# Plasma membrane SNARE protein (RHTO_04868), Rhodotorula toruloides [M7XWQ0]

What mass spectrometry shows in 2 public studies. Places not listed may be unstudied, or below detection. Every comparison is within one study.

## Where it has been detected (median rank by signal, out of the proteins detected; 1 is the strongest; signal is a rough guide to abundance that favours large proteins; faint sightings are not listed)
- cultured cells  #1200 of 2600 (2 studies, 990 to 1400)

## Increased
- Rhodotorula toruloides cells grown on xylose in batch bioreactors; 120 h stationary phase vs 48 h exponential phase: 1.6x (n=3)
- Rhodotorula toruloides cells grown on xylose in batch bioreactors; 168 h late stationary phase vs 48 h exponential phase: 1.6x (n=3)